Mesocricetus auratus Citrate synthase (Cs)

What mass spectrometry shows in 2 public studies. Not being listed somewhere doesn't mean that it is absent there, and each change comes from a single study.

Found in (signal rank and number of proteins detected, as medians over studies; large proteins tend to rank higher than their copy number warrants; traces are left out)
* BHK-21 cells — #100 of 7000 (1 study)
* inferior colliculus — #100 of 5000 (1 study)

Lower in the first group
* 4 °C cold exposure vs 37 °C — hamster BHK-21 fibroblast cells — 1.4-fold (n=4)